# Protein content of high-quality 60-day human cerebral organoids (rows 1–283 of 6810)

Unguided cerebral organoids are self-organising 3D tissues grown from human pluripotent stem cells without patterning factors, so they can form a mix of brain-like regions and cell types. These organoids were cultured for 60 days, and expert evaluators unanimously classified them as high quality. Each organoid was lysed whole and its proteins measured by data-independent acquisition mass spectrometry.

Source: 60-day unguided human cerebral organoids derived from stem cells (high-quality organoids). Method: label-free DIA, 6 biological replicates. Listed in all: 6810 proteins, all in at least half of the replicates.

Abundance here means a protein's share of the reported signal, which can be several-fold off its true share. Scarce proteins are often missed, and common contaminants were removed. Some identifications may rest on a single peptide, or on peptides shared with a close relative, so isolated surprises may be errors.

| rank | gene name | protein | amount (ppm) |
| --- | --- | --- | --- |
| 1 | H1-2 | Histone H1.2 | 6500 |
| 2 | H2BC18 | Histone H2B type 2-F | 5800 |
| 3 | H1-5 | Histone H1.5 | 4800 |
| 4 | TUBB3 | Tubulin beta-3 chain | 4500 |
| 5 | LDHB | L-lactate dehydrogenase B chain | 4500 |
| 6 | H4C1 | Histone H4 | 4400 |
| 7 | ENO1 | Alpha-enolase | 4400 |
| 8 | TUBA1C | Tubulin alpha-1C chain | 4400 |
| 9 | PRDX6 | Peroxiredoxin-6 | 4400 |
| 10 | ACTB | Actin, cytoplasmic 1 | 4000 |
| 11 | YWHAE | 14-3-3 protein epsilon | 4000 |
| 12 | CKB | Creatine kinase B-type | 3700 |
| 13 | RAN | GTP-binding nuclear protein Ran | 3600 |
| 14 | EEF1A1 | Elongation factor 1-alpha 1 | 3300 |
| 15 | HNRNPA2B1 | Heterogeneous nuclear ribonucleoproteins A2/B1 | 3200 |
| 16 | PKM | Pyruvate kinase PKM | 3000 |
| 17 | MARCKS | Myristoylated alanine-rich C-kinase substrate | 3000 |
| 18 | ACTG1 | Actin, cytoplasmic 2 | 3000 |
| 19 | ATP5F1B | ATP synthase F(1) complex subunit beta, mitochondrial | 2800 |
| 20 | MIF | Macrophage migration inhibitory factor | 2800 |
| 21 | HNRNPA1 | Heterogeneous nuclear ribonucleoprotein A1 | 2700 |
| 22 | YWHAZ | 14-3-3 protein zeta/delta | 2700 |
| 23 | STMN1 | Stathmin | 2700 |
| 24 | HSP90AB1 | Heat shock protein HSP 90-beta | 2700 |
| 25 | HSPA8 | Heat shock cognate 71 kDa protein | 2600 |
| 26 | VIM | Vimentin | 2600 |
| 27 | HNRNPD | Heterogeneous nuclear ribonucleoprotein D0 | 2500 |
| 28 | RPS18 | Small ribosomal subunit protein uS13 | 2500 |
| 29 | PPIA | Peptidyl-prolyl cis-trans isomerase A | 2400 |
| 30 | UCHL1 | Ubiquitin carboxyl-terminal hydrolase isozyme L1 | 2400 |
| 31 | UBB | Polyubiquitin-B | 2400 |
| 32 | PSAT1 | Phosphoserine aminotransferase | 2300 |
| 33 | MDH2 | Malate dehydrogenase, mitochondrial | 2300 |
| 34 | MSN | Moesin | 2300 |
| 35 | TUBB | Tubulin beta chain | 2300 |
| 36 | BASP1 | Brain acid soluble protein 1 | 2300 |
| 37 | PGAM1 | Phosphoglycerate mutase 1 | 2300 |
| 38 | PFN2 | Profilin-2 | 2300 |
| 39 | PGK1 | Phosphoglycerate kinase 1 | 2200 |
| 40 | VAT1 | Synaptic vesicle membrane protein VAT-1 homolog | 2200 |
| 41 | ANXA5 | Annexin A5 | 2200 |
| 42 | PRDX1 | Peroxiredoxin-1 | 2200 |
| 43 | GAPDH | Glyceraldehyde-3-phosphate dehydrogenase | 2200 |
| 44 | TRIM28 | Transcription intermediary factor 1-beta | 2200 |
| 45 | PFN1 | Profilin-1 | 2200 |
| 46 | ATP5F1A | ATP synthase F(1) complex subunit alpha, mitochondrial | 2200 |
| 47 | RAB1B | Ras-related protein Rab-1B | 2100 |
| 48 | GSTP1 | Glutathione S-transferase P | 2100 |
| 49 | PAFAH1B3 | Platelet-activating factor acetylhydrolase IB subunit alpha1 | 2100 |
| 50 | PLS3 | Plastin-3 | 2000 |
| 51 | MDH1 | Malate dehydrogenase, cytoplasmic | 2000 |
| 52 | HSP90AA1 | Heat shock protein HSP 90-alpha | 2000 |
| 53 | CFL1 | Cofilin-1 | 2000 |
| 54 | RPS9 | Small ribosomal subunit protein uS4 | 2000 |
| 55 | UBA1 | Ubiquitin-like modifier-activating enzyme 1 | 2000 |
| 56 | EEF1G | Elongation factor 1-gamma | 1900 |
| 57 | GDI2 | Rab GDP dissociation inhibitor beta | 1900 |
| 58 | HNRNPC | Heterogeneous nuclear ribonucleoproteins C1/C2 | 1900 |
| 59 | PEBP1 | Phosphatidylethanolamine-binding protein 1 | 1900 |
| 60 | GANAB | Neutral alpha-glucosidase AB | 1900 |
| 61 | HNRNPU | Heterogeneous nuclear ribonucleoprotein U | 1900 |
| 62 | VCP | Transitional endoplasmic reticulum ATPase | 1900 |
| 63 | EEF2 | Elongation factor 2 | 1800 |
| 64 | RPS3 | Small ribosomal subunit protein uS3 | 1800 |
| 65 | TUBA3E | Tubulin alpha-3E chain | 1800 |
| 66 | HSPA5 | Endoplasmic reticulum chaperone BiP | 1800 |
| 67 | CAPZB | F-actin-capping protein subunit beta | 1800 |
| 68 | PHGDH | D-3-phosphoglycerate dehydrogenase | 1800 |
| 69 | HNRNPK | Heterogeneous nuclear ribonucleoprotein K | 1700 |
| 70 | SNRPD3 | Small nuclear ribonucleoprotein Sm D3 | 1700 |
| 71 | CAND1 | Cullin-associated NEDD8-dissociated protein 1 | 1700 |
| 72 | LAMP2 | Lysosome-associated membrane glycoprotein 2 | 1700 |
| 73 | HNRNPA3 | Heterogeneous nuclear ribonucleoprotein A3 | 1700 |
| 74 | SNRPE | Small nuclear ribonucleoprotein E | 1600 |
| 75 | DDX17 | Probable ATP-dependent RNA helicase DDX17 | 1600 |
| 76 | TKT | Transketolase | 1600 |
| 77 | CLTC | Clathrin heavy chain 1 | 1600 |
| 78 | PGRMC1 | Membrane-associated progesterone receptor component 1 | 1600 |
| 79 | TPI1 | Triosephosphate isomerase | 1600 |
| 80 | PRDX3 | Thioredoxin-dependent peroxide reductase, mitochondrial | 1600 |
| 81 | RPS7 | Small ribosomal subunit protein eS7 | 1600 |
| 82 | IGF2BP1 | Insulin-like growth factor 2 mRNA-binding protein 1 | 1600 |
| 83 | ANP32A | Acidic leucine-rich nuclear phosphoprotein 32 family member A | 1600 |
| 84 | RPL22 | Large ribosomal subunit protein eL22 | 1600 |
| 85 | NONO | Non-POU domain-containing octamer-binding protein | 1600 |
| 86 | HNRNPM | Heterogeneous nuclear ribonucleoprotein M | 1600 |
| 87 | CCT8 | T-complex protein 1 subunit theta | 1600 |
| 88 | HMGB1 | High mobility group protein B1 | 1600 |
| 89 | STIP1 | Stress-induced-phosphoprotein 1 | 1500 |
| 90 | TUBB2B | Tubulin beta-2B chain | 1500 |
| 91 | PGD | 6-phosphogluconate dehydrogenase, decarboxylating | 1500 |
| 92 | ALDOA | Fructose-bisphosphate aldolase A | 1500 |
| 93 | ESD | S-formylglutathione hydrolase | 1500 |
| 94 | P4HB | Protein disulfide-isomerase | 1500 |
| 95 | DPYSL5 | Dihydropyrimidinase-related protein 5 | 1500 |
| 96 | TMSB15A | Thymosin beta-15A | 1500 |
| 97 | SLC25A3 | Solute carrier family 25 member 3 | 1500 |
| 98 | MYL6 | Myosin light polypeptide 6 | 1500 |
| 99 | SUMO3 | Small ubiquitin-related modifier 3 | 1500 |
| 100 | HSP90B1 | Endoplasmin | 1400 |
| 101 | PPIB | Peptidyl-prolyl cis-trans isomerase B | 1400 |
| 102 | RPS15A | Small ribosomal subunit protein uS8 | 1400 |
| 103 | DCX | Neuronal migration protein doublecortin | 1400 |
| 104 | YWHAG | 14-3-3 protein gamma | 1400 |
| 105 | FLNA | Filamin-A | 1400 |
| 106 | MACROH2A1 | Core histone macro-H2A.1 | 1400 |
| 107 | VDAC3 | Non-selective voltage-gated ion channel VDAC3 | 1400 |
| 108 | NCL | Nucleolin | 1400 |
| 109 | PDIA3 | Protein disulfide-isomerase A3 | 1400 |
| 110 | TUBB2A | Tubulin beta-2A chain | 1400 |
| 111 | CALM1 | Calmodulin-1 | 1400 |
| 112 | YBX1 | Y-box-binding protein 1 | 1400 |
| 113 | SRSF1 | Serine/arginine-rich splicing factor 1 | 1400 |
| 114 | TMPO | Lamina-associated polypeptide 2, isoform alpha | 1400 |
| 115 | RPS28 | Small ribosomal subunit protein eS28 | 1300 |
| 116 | SLC25A5 | ADP/ATP translocase 2 | 1300 |
| 117 | FSCN1 | Fascin | 1300 |
| 118 | RPL7 | Large ribosomal subunit protein uL30 | 1300 |
| 119 | HNRNPAB | Heterogeneous nuclear ribonucleoprotein A/B | 1300 |
| 120 | KHDRBS1 | KH domain-containing, RNA-binding, signal transduction-associated protein 1 | 1300 |
| 121 | PDIA6 | Protein disulfide-isomerase A6 | 1300 |
| 122 | RPS10 | Small ribosomal subunit protein eS10 | 1300 |
| 123 | H2AC20 | Histone H2A type 2-C | 1300 |
| 124 | RPL3 | Large ribosomal subunit protein uL3 | 1300 |
| 125 | RAB3D | Ras-related protein Rab-3D | 1300 |
| 126 | TAF15 | TATA-binding protein-associated factor 2N | 1200 |
| 127 | GDI1 | Rab GDP dissociation inhibitor alpha | 1200 |
| 128 | CIRBP | Cold-inducible RNA-binding protein | 1200 |
| 129 | XRCC5 | X-ray repair cross-complementing protein 5 | 1200 |
| 130 | TPM3 | Tropomyosin alpha-3 chain | 1200 |
| 131 | SSB | Lupus La protein | 1200 |
| 132 | YWHAH | 14-3-3 protein eta | 1200 |
| 133 | TMSB4X | Thymosin beta-4 | 1200 |
| 134 | RPS14 | Small ribosomal subunit protein uS11 | 1200 |
| 135 | MYH10 | Myosin-10 | 1200 |
| 136 | HSPD1 | 60 kDa heat shock protein, mitochondrial | 1200 |
| 137 | IDH1 | Isocitrate dehydrogenase [NADP] cytoplasmic | 1200 |
| 138 | AHCY | Adenosylhomocysteinase | 1200 |
| 139 | DPYSL2 | Dihydropyrimidinase-related protein 2 | 1200 |
| 140 | SFPQ | Splicing factor, proline- and glutamine-rich | 1200 |
| 141 | XRCC6 | X-ray repair cross-complementing protein 6 | 1200 |
| 142 | ACP1 | Low molecular weight phosphotyrosine protein phosphatase | 1200 |
| 143 | YWHAQ | 14-3-3 protein theta | 1100 |
| 144 | SET | Protein SET | 1100 |
| 145 | LDHA | L-lactate dehydrogenase A chain | 1100 |
| 146 | MAP1B | Microtubule-associated protein 1B | 1100 |
| 147 | HNRNPR | Heterogeneous nuclear ribonucleoprotein R | 1100 |
| 148 | ILF3 | Interleukin enhancer-binding factor 3 | 1100 |
| 149 | CAP1 | Adenylyl cyclase-associated protein 1 | 1100 |
| 150 | GPX1 | Glutathione peroxidase 1 | 1100 |
| 151 | PRDX5 | Peroxiredoxin-5, mitochondrial | 1100 |
| 152 | APEX1 | DNA repair nuclease/redox regulator APEX1 | 1100 |
| 153 | HMGB2 | High mobility group protein B2 | 1100 |
| 154 | COX7A2 | Cytochrome c oxidase subunit 7A2, mitochondrial | 1100 |
| 155 | H1-10 | Histone H1.10 | 1100 |
| 156 | LMNB1 | Lamin-B1 | 1100 |
| 157 | SRSF3 | Serine/arginine-rich splicing factor 3 | 1100 |
| 158 | EIF4A1 | Eukaryotic initiation factor 4A-I | 1100 |
| 159 | RPL4 | Large ribosomal subunit protein uL4 | 1100 |
| 160 | ARHGDIA | Rho GDP-dissociation inhibitor 1 | 1100 |
| 161 | DHX9 | ATP-dependent RNA helicase A | 1100 |
| 162 | DBN1 | Drebrin | 1100 |
| 163 | ANP32B | Acidic leucine-rich nuclear phosphoprotein 32 family member B | 1100 |
| 164 | PABPC1 | Polyadenylate-binding protein 1 | 1100 |
| 165 | RPSA | Small ribosomal subunit protein uS2 | 1100 |
| 166 | PARP1 | Poly [ADP-ribose] polymerase 1 | 1100 |
| 167 | HSPA9 | Stress-70 protein, mitochondrial | 1000 |
| 168 | ERH | Enhancer of rudimentary homolog | 1000 |
| 169 | TPM4 | Tropomyosin alpha-4 chain | 1000 |
| 170 | CRABP1 | Cellular retinoic acid-binding protein 1 | 1000 |
| 171 | SNRPA1 | U2 small nuclear ribonucleoprotein A' | 1000 |
| 172 | CMPK1 | UMP-CMP kinase | 1000 |
| 173 | RCN1 | Reticulocalbin-1 | 1000 |
| 174 | AKR1B1 | Aldo-keto reductase family 1 member B1 | 1000 |
| 175 | H2AZ1 | Histone H2A.Z | 1000 |
| 176 | PUF60 | Poly(U)-binding-splicing factor PUF60 | 1000 |
| 177 | GGH | Gamma-glutamyl hydrolase | 1000 |
| 178 | IDH2 | Isocitrate dehydrogenase [NADP], mitochondrial | 1000 |
| 179 | KPNB1 | Importin subunit beta-1 | 1000 |
| 180 | FKBP10 | Peptidyl-prolyl cis-trans isomerase FKBP10 | 980 |
| 181 | HNRNPH3 | Heterogeneous nuclear ribonucleoprotein H3 | 980 |
| 182 | UBE2N | Ubiquitin-conjugating enzyme E2 N | 980 |
| 183 | RPLP0 | Large ribosomal subunit protein uL10 | 980 |
| 184 | ANXA6 | Annexin A6 | 980 |
| 185 | RAC1 | Ras-related C3 botulinum toxin substrate 1 | 960 |
| 186 | CBX3 | Chromobox protein homolog 3 | 960 |
| 187 | DPYSL4 | Dihydropyrimidinase-related protein 4 | 960 |
| 188 | USP14 | Ubiquitin carboxyl-terminal hydrolase 14 | 960 |
| 189 | NUDC | Nuclear migration protein nudC | 950 |
| 190 | SRSF9 | Serine/arginine-rich splicing factor 9 | 950 |
| 191 | TUBB6 | Tubulin beta-6 chain | 950 |
| 192 | MAPRE1 | Microtubule-associated protein RP/EB family member 1 | 950 |
| 193 | FUBP1 | Far upstream element-binding protein 1 | 940 |
| 194 | DPYSL3 | Dihydropyrimidinase-related protein 3 | 940 |
| 195 | LMNB2 | Lamin-B2 | 940 |
| 196 | ST13 | Hsc70-interacting protein | 930 |
| 197 | RTN4 | Reticulon-4 | 930 |
| 198 | CAPZA1 | F-actin-capping protein subunit alpha-1 | 930 |
| 199 | SLC2A1 | Solute carrier family 2, facilitated glucose transporter member 1 | 930 |
| 200 | RPL7A | Large ribosomal subunit protein eL8 | 930 |
| 201 | RPS3A | Small ribosomal subunit protein eS1 | 930 |
| 202 | CALR | Calreticulin | 930 |
| 203 | KHSRP | Far upstream element-binding protein 2 | 930 |
| 204 | PCBP1 | Poly(rC)-binding protein 1 | 920 |
| 205 | ISYNA1 | Inositol-3-phosphate synthase 1 | 920 |
| 206 | NES | Nestin | 920 |
| 207 | CALB1 | Calbindin | 920 |
| 208 | CTSD | Cathepsin D | 910 |
| 209 | HSPA1A | Heat shock 70 kDa protein 1A | 910 |
| 210 | DDX3X | ATP-dependent RNA helicase DDX3X | 910 |
| 211 | PGLS | 6-phosphogluconolactonase | 900 |
| 212 | HSP90AB3P | Putative heat shock protein HSP 90-beta-3 | 900 |
| 213 | SOD1 | Superoxide dismutase [Cu-Zn] | 900 |
| 214 | NSDHL | Sterol-4-alpha-carboxylate 3-dehydrogenase, decarboxylating | 890 |
| 215 | RPL27A | Large ribosomal subunit protein uL15 | 890 |
| 216 | RPS11 | Small ribosomal subunit protein uS17 | 890 |
| 217 | CANX | Calnexin | 890 |
| 218 | RPL19 | Large ribosomal subunit protein eL19 | 880 |
| 219 | SERPINH1 | Serpin H1 | 880 |
| 220 | CCT3 | T-complex protein 1 subunit gamma | 880 |
| 221 | U2AF2 | Splicing factor U2AF 65 kDa subunit | 880 |
| 222 | PAFAH1B1 | Platelet-activating factor acetylhydrolase IB subunit beta | 870 |
| 223 | CRMP1 | Dihydropyrimidinase-related protein 1 | 870 |
| 224 | RPL12 | Large ribosomal subunit protein uL11 | 860 |
| 225 | VDAC1 | Non-selective voltage-gated ion channel VDAC1 | 860 |
| 226 | HIGD1B | HIG1 domain family member 1B | 860 |
| 227 | ATIC | Bifunctional purine biosynthesis protein ATIC | 850 |
| 228 | HP1BP3 | Heterochromatin protein 1-binding protein 3 | 850 |
| 229 | ATP5PD | ATP synthase peripheral stalk subunit d, mitochondrial | 850 |
| 230 | RPL28 | Large ribosomal subunit protein eL28 | 850 |
| 231 | BLMH | Bleomycin hydrolase | 850 |
| 232 | RPS27 | Small ribosomal subunit protein eS27 | 850 |
| 233 | RPS25 | Small ribosomal subunit protein eS25 | 840 |
| 234 | HNRNPH1 | Heterogeneous nuclear ribonucleoprotein H | 840 |
| 235 | DDOST | Dolichyl-diphosphooligosaccharide--protein glycosyltransferase 48 kDa subunit | 840 |
| 236 | NPEPPS | Puromycin-sensitive aminopeptidase | 840 |
| 237 | RPN1 | Dolichyl-diphosphooligosaccharide--protein glycosyltransferase subunit 1 | 840 |
| 238 | HSPB1 | Heat shock protein beta-1 | 840 |
| 239 | PHB1 | Prohibitin 1 | 830 |
| 240 | RPL14 | Large ribosomal subunit protein eL14 | 820 |
| 241 | TMED10 | Transmembrane emp24 domain-containing protein 10 | 820 |
| 242 | PDIA4 | Protein disulfide-isomerase A4 | 820 |
| 243 | NIPSNAP1 | Protein NipSnap homolog 1 | 820 |
| 244 | NPM1 | Nucleophosmin | 820 |
| 245 | TUBB8 | Tubulin beta-8 chain | 820 |
| 246 | BANF1 | Barrier-to-autointegration factor | 810 |
| 247 | OLA1 | Obg-like ATPase 1 | 810 |
| 248 | PRMT5 | Protein arginine N-methyltransferase 5 | 810 |
| 249 | ARF4 | ADP-ribosylation factor 4 | 800 |
| 250 | CNDP2 | Cytosolic non-specific dipeptidase | 800 |
| 251 | ARF3 | ADP-ribosylation factor 3 | 800 |
| 252 | RPL11 | Large ribosomal subunit protein uL5 | 800 |
| 253 | TAGLN3 | Transgelin-3 | 800 |
| 254 | PCNA | Proliferating cell nuclear antigen | 800 |
| 255 | CYB5R3 | NADH-cytochrome b5 reductase 3 | 800 |
| 256 | RAB10 | Ras-related protein Rab-10 | 790 |
| 257 | UBE2V1 | Ubiquitin-conjugating enzyme E2 variant 1 | 790 |
| 258 | RBBP7 | Histone-binding protein RBBP7 | 790 |
| 259 | VDAC2 | Non-selective voltage-gated ion channel VDAC2 | 790 |
| 260 | SEPTIN7 | Septin-7 | 780 |
| 261 | SF3B1 | Splicing factor 3B subunit 1 | 780 |
| 262 | HMGB3 | High mobility group protein B3 | 780 |
| 263 | USP5 | Ubiquitin carboxyl-terminal hydrolase 5 | 780 |
| 264 | ELAVL1 | ELAV-like protein 1 | 780 |
| 265 | NARS1 | Asparagine--tRNA ligase, cytoplasmic | 780 |
| 266 | CLIC1 | Chloride intracellular channel protein 1 | 770 |
| 267 | H3-7 | Histone H3-7 | 770 |
| 268 | LAP3 | Cytosol aminopeptidase | 770 |
| 269 | RAB11B | Ras-related protein Rab-11B | 760 |
| 270 | SFXN1 | Sideroflexin-1 | 760 |
| 271 | PHB2 | Prohibitin-2 | 760 |
| 272 | RPS8 | Small ribosomal subunit protein eS8 | 760 |
| 273 | SYNCRIP | Heterogeneous nuclear ribonucleoprotein Q | 760 |
| 274 | FHL1 | Four and a half LIM domains protein 1 | 750 |
| 275 | TUBB4A | Tubulin beta-4A chain | 750 |
| 276 | HNRNPDL | Heterogeneous nuclear ribonucleoprotein D-like | 750 |
| 277 | GNAI2 | Guanine nucleotide-binding protein G(i) subunit alpha-2 | 750 |
| 278 | PRKCSH | Glucosidase 2 subunit beta | 750 |
| 279 | DDB1 | DNA damage-binding protein 1 | 750 |
| 280 | SNRPB | Small nuclear ribonucleoprotein-associated proteins B and B' | 740 |
| 281 | SERPINB6 | Serpin B6 | 740 |
| 282 | DDX39B | Spliceosome RNA helicase DDX39B | 740 |
| 283 | PSMC3 | 26S proteasome regulatory subunit 6A | 740 |

Neuronal proteins such as beta-III tubulin (TUBB3), stathmin, UCHL1, BASP1 and MARCKS rank near the top. Vimentin, typical of neural progenitors and radial glia, is also prominent. Histones and glycolytic enzymes (ENO1, PKM, PGK1, GAPDH, PGAM1, LDHB) are abundant too, and because each sample is a whole organoid, the list blends neurons, progenitors and any non-neural cells present.